# Anpep – Aminopeptidase N in Mus musculus [P97449] (entries 1 to 192 of 384)

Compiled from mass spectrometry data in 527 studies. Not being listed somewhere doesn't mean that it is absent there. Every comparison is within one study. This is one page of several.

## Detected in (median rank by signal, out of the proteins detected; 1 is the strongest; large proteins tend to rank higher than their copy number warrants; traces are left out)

• small intestine epithelium	rank 20 of 4200 (2 studies, 10 to 31)
• mast cells	rank 31 of 6600 (1 study)
• cecal contents (microbial community with Mus musculus)	rank 22 of 1800 (1 study)
• jejunum	rank 43 of 4500 (4 studies, 12 to 320)
• intestinal villus	rank 21 of 1000 (1 study)
• N9 microglia	rank 53 of 6300 (1 study)
• cerebral microvessels	rank 33 of 2300 (1 study)
• feces (microbial community with Mus musculus)	rank 16 of 500 (4 studies, 9 to 27)
• small intestine	rank 62 of 5200 (3 studies, 39 to 140)
• macrophages	rank 86 of 5500 (2 studies, 70 to 100)
• bone marrow-derived macrophages	rank 78 of 3600 (13 studies, middle half 61 to 160)
• ileum	rank 55 of 1600 (3 studies, 50 to 81)
• bone marrow-derived dendritic cells (Mus musculus with Murine coronavirus)	rank 74 of 2600 (1 study)
• bone marrow-derived macrophages (Mus musculus with Mycobacterium avium)	rank 68 of 2100 (1 study)
• back skin dermis	rank 68 of 1900 (1 study)
• ileum (Mus musculus with Schistosoma mansoni)	rank 53 of 1100 (1 study)
• feces	rank 42 of 560 (2 studies, 31 to 52)
• peritoneal mast cells	rank 130 of 4700 (1 study)
• intestinal juice	rank 40 of 360 (1 study)
• kidney (Mus musculus with Mouse kidney parvovirus)	rank 100 of 2100 (1 study)
• intestine	rank 180 of 6000 (4 studies, 24 to 270)
• kidney	rank 160 of 4800 (28 studies, middle half 78 to 250)
• lacrimal gland	rank 99 of 1500 (1 study)
• kidney tubules	rank 220 of 6100 (2 studies, 190 to 240)
• urine	rank 71 of 580 (7 studies, 30 to 180)
• ear dermis	rank 150 of 2000 (1 study)
• preosteoclasts	rank 250 of 5600 (1 study)
• feces (Mus musculus with microbial community)	rank 52 of 170 (1 study)
• mammary xenograft tumor (Homo sapiens with Mus musculus)	rank 360 of 8100 (1 study)
• kidney cortex	rank 170 of 1700 (2 studies, 160 to 190)
• IMG microglial cells	rank 390 of 7700 (2 studies, 360 to 430)
• circle of Willis	rank 290 of 4000 (1 study)
• submandibular gland	rank 310 of 3900 (1 study)
• bone marrow-derived dendritic cells	rank 280 of 2900 (2 studies, 70 to 490)
• aortic arch	rank 240 of 1700 (3 studies, 68 to 950)
• MutuDC cells	rank 490 of 6400 (1 study)
• gonadal white adipocytes	rank 560 of 7600 (1 study)
• paw skin	rank 540 of 6900 (2 studies, 270 to 820)
• spinal cord macrophages	rank 600 of 8400 (1 study)
• thoracic aorta	rank 440 of 4400 (2 studies, 430 to 450)
• forepaw	rank 390 of 3500 (1 study)
• cecum	rank 450 of 4200 (1 study)
• bronchoalveolar lavage fluid	rank 230 of 1100 (3 studies, 200 to 420)
• gonadal white adipose tissue	rank 230 of 1000 (1 study)
• glomerulus	rank 460 of 4100 (4 studies, 410 to 870)
• tear fluid	rank 260 of 1300 (2 studies, 200 to 320)
• aorta	rank 400 of 2800 (6 studies, 250 to 750)
• middle cerebral artery	rank 250 of 1100 (1 study)
• sciatic nerve	rank 560 of 5500 (6 studies, 450 to 1100)
• pancreatic epithelial cells	rank 580 of 5400 (1 study)
• pancreas	rank 560 of 4800 (4 studies, 100 to 1300)
• diaphragm	rank 670 of 6100 (1 study)
• back skin	rank 510 of 3600 (1 study)
• hepatocellular carcinoma tumor	rank 280 of 1100 (1 study)
• alveolar type 2 cells	rank 540 of 3700 (1 study)
• small mesenteric artery	rank 290 of 1100 (1 study)
• pulmonary artery smooth muscle cells	rank 430 of 2200 (1 study)
• superior mesenteric artery	rank 460 of 2400 (1 study)
• intestinal crypt (Paneth cell-enriched)	rank 300 of 1000 (1 study)
• E0771 cells	rank 750 of 6000 (1 study)
• Hoxb8-derived macrophages	rank 710 of 5100 (2 studies, 220 to 1200)
• BV-2 cells	rank 780 of 6000 (5 studies, 370 to 2000)
• abscess interface (Mus musculus with Staphylococcus aureus)	rank 480 of 2200 (1 study)
• ML-1 cells	rank 880 of 7000 (1 study)
• subcutaneous adipose tissue	rank 860 of 6200 (2 studies, 570 to 1200)
• ovary	rank 920 of 6900 (2 studies, 330 to 1500)
• sublingual gland	rank 690 of 3900 (1 study)
• alveolar macrophages	rank 710 of 4000 (1 study)
• pancreatic ductal adenocarcinoma xenograft (Homo sapiens with Mus musculus)	rank 590 of 2800 (1 study)
• visceral adipose tissue	rank 900 of 6300 (2 studies, 880 to 930)
• blood serum	rank 340 of 790 (2 studies, 150 to 520)
• saliva	rank 630 of 2700 (1 study)
• pancreatic islets	rank 910 of 5700 (6 studies, 550 to 1100)
• tendon	rank 660 of 3000 (2 studies, 280 to 1000)
• C2C12 cells	rank 990 of 6100 (2 studies, 820 to 1200)
• subcutaneous white adipose tissue	rank 1000 of 6100 (3 studies, 770 to 1100)
• immortalized macrophages	rank 760 of 3400 (2 studies, 710 to 800)
• intestinal smooth muscle	rank 410 of 960 (1 study)
• skin	rank 680 of 2600 (4 studies, 320 to 1000)
• hepatocytes	rank 980 of 5300 (4 studies, 810 to 1700)
• immortalized bone marrow-derived macrophages	rank 940 of 4900 (3 studies, 310 to 1500)
• C2C12 myotubes	rank 840 of 3800 (3 studies, 360 to 1600)
• aortic root	rank 690 of 2400 (1 study)
• blood plasma	rank 420 of 900 (8 studies, middle half 380 to 460)
• peritoneal exudate cells	rank 980 of 4700 (1 study)
• epididymal white adipose tissue	rank 1100 of 5500 (4 studies, 710 to 1400)
• cornea	rank 450 of 1000 (2 studies, 440 to 470)
• gonadal adipose tissue	rank 1100 of 6400 (1 study)
• osteoclasts	rank 850 of 3400 (1 study)
• liver	rank 1100 of 4800 (84 studies, middle half 740 to 1300)
• cornea (Mus musculus with Homo sapiens)	rank 440 of 830 (1 study)
• fibroblasts	rank 1200 of 6400 (2 studies, 800 to 1600)
• monocytic MDSCs	rank 670 of 1900 (1 study)
• lung tumor	rank 1100 of 5000 (2 studies, 1000 to 1300)
• prostate	rank 890 of 3100 (2 studies, 760 to 1000)
• cardiomyocytes	rank 1200 of 5500 (1 study)
• distal colon	rank 1300 of 6000 (1 study)
• dorsal root ganglion	rank 1500 of 7900 (3 studies, 400 to 1800)
• lung	rank 1300 of 5700 (18 studies, middle half 1100 to 2000)
• kidney abscess (Mus musculus with Staphylococcus aureus)	rank 780 of 2100 (1 study)
• cecal submucosal edema	rank 780 of 2100 (1 study)
• calvarial osteoblasts	rank 1200 of 4800 (1 study)
• type II pneumocytes	rank 710 of 1600 (1 study)
• right atrium	rank 1300 of 5500 (2 studies, 990 to 1700)
• left atrium	rank 1300 of 5300 (2 studies, 1000 to 1600)
• soleus muscle	rank 1200 of 4500 (6 studies, 720 to 1800)
• stomach	rank 1600 of 7700 (3 studies, 1500 to 1900)
• muscle-tendon junction	rank 1100 of 3400 (1 study)
• primary hepatocytes	rank 1300 of 4900 (2 studies, 860 to 1800)
• proximal colon	rank 1500 of 5900 (1 study)
• GT1-7 cells	rank 1300 of 4200 (1 study)
• adipose tissue	rank 1600 of 6500 (1 study)
• intestinal organoids	rank 1300 of 4600 (3 studies, 320 to 1400)
• dorsal root ganglion macrophages	rank 870 of 1900 (1 study)
• peripheral nerve	rank 1100 of 2900 (1 study)
• spleen	rank 1800 of 7400 (8 studies, middle half 1400 to 2400)
• renal proximal tubule cells	rank 930 of 2000 (1 study)
• quadriceps muscle	rank 1400 of 4700 (2 studies, 880 to 2000)
• glomeruli	rank 2100 of 9700 (1 study)
• lung fibroblasts	rank 1800 of 7100 (1 study)
• Y1 cells	rank 1300 of 3400 (1 study)
• forebrain	rank 2000 of 7600 (1 study)
• thymus	rank 2000 of 7900 (2 studies)
• RAW264.7 cells (Mus musculus with Streptococcus suis)	rank 1200 of 2800 (1 study)
• microglia	rank 1700 of 5100 (4 studies, 700 to 4000)
• heart infarct border zone	rank 1300 of 2900 (1 study)
• peritoneal macrophages	rank 2100 of 6800 (1 study)
• intestinal epithelial cells	rank 2100 of 7300 (1 study)
• gastrocnemius muscle	rank 1800 of 4700 (2 studies, 1500 to 2000)
• colon	rank 1600 of 3900 (9 studies, middle half 1500 to 2100)
• brown adipose tissue	rank 1700 of 4500 (10 studies, middle half 1200 to 2200)
• cerebrospinal fluid	rank 1200 of 2000 (2 studies, 920 to 1500)
• skeletal muscle	rank 1600 of 3500 (14 studies, middle half 1200 to 1900)
• kidney glomerulus	rank 2500 of 8800 (1 study)
• RAW264.7 cells	rank 1900 of 5100 (4 studies, 77 to 3100)
• liver-recruited macrophages	rank 1900 of 4600 (1 study)
• tibialis anterior muscle	rank 1500 of 3000 (1 study)
• splenic red pulp macrophages	rank 2200 of 6400 (1 study)
• embryo head	rank 2400 of 7400 (1 study)
• heart	rank 1900 of 4100 (23 studies, middle half 1400 to 2200)
• heart left ventricle	rank 2100 of 5000 (3 studies, 1700 to 2300)
• right ventricle	rank 2100 of 4900 (3 studies, 2000 to 2200)
• rectus femoris muscle	rank 1500 of 2700 (1 study)
• cerebral cortex	rank 2400 of 6800 (7 studies, 1800 to 3900)
• embryonic stem cells	rank 2300 of 5700 (11 studies, middle half 2100 to 3400)
• gastric epithelial cells	rank 2000 of 4400 (1 study)
• muscle	rank 1800 of 3500 (1 study)
• blood basophils	rank 1900 of 3700 (1 study)
• brain endothelial cells	rank 2000 of 4300 (5 studies, 500 to 4000)
• cortex	rank 2500 of 6700 (1 study)
• reprogrammed hepatocytes	rank 1900 of 3800 (1 study)
• pericytes	rank 2200 of 5000 (1 study)
• glomerular endothelial cells	rank 2000 of 4000 (1 study)
• large intestine	rank 2700 of 7300 (1 study)
• colon epithelial cells	rank 2800 of 7300 (2 studies, 1900 to 3600)
• left ventricle	rank 2300 of 4900 (4 studies, 2200 to 2600)
• fetal liver HSPCs	rank 2100 of 3800 (1 study)
• astrocytes	rank 2800 of 6800 (2 studies, 1400 to 4200)
• 3T3-L1 adipocytes	rank 1900 of 3000 (1 study)
• spermatocytes	rank 2900 of 7000 (1 study)
• sperm	rank 2300 of 4600 (2 studies, 1300 to 3400)
• cardiac outflow tract	rank 2800 of 6200 (1 study)
• colon (Mus musculus with Citrobacter rodentium)	rank 2600 of 4700 (1 study)
• spermatogonia	rank 3200 of 7300 (1 study)
• prefrontal cortex	rank 2800 of 5600 (4 studies, 1300 to 3100)
• neuroblastoma tumor	rank 3500 of 8200 (2 studies, 2900 to 4000)
• brain	rank 3000 of 6000 (22 studies, middle half 2600 to 3700)
• embryonic fibroblasts	rank 3100 of 6400 (11 studies, middle half 1400 to 4000)
• lung neutrophils	rank 2500 of 3800 (1 study)
• hippocampus	rank 3100 of 5800 (17 studies, middle half 2600 to 3600)
• bone marrow	rank 3500 of 7600 (2 studies, 2400 to 4700)
• podocytes	rank 3000 of 5500 (2 studies, 1600 to 4500)
• retina	rank 3600 of 7700 (1 study)
• gastruloids	rank 3100 of 5500 (1 study)
• thalamus	rank 3900 of 8800 (1 study)
• midbrain	rank 3100 of 5100 (1 study)
• femur	rank 3400 of 6200 (1 study)
• olfactory bulb	rank 3000 of 4800 (2 studies, 1800 to 4200)
• forearm bone	rank 3600 of 6400 (1 study)
• cerebellum	rank 3600 of 6500 (4 studies, 3200 to 3800)
• calvaria	rank 3000 of 4600 (1 study)
• CGR8 cells	rank 3500 of 6000 (1 study)
• striatum	rank 3100 of 4700 (3 studies)
• pelvis	rank 3600 of 6100 (1 study)
• embryo	rank 3600 of 5700 (1 study)
• J774A.1 cells	rank 3700 of 5900 (1 study)
• liver sinusoidal endothelial cells	rank 3900 of 6500 (1 study)
• testis	rank 4300 of 7200 (5 studies, 1500 to 4900)
• hypothalamus	rank 4200 of 6700 (4 studies, 4000 to 4300)
• MH22a cells	rank 4000 of 6300 (1 study)
• neural retina	rank 4100 of 6200 (2 studies, 3700 to 4500)
• somites	rank 4600 of 7800 (1 study)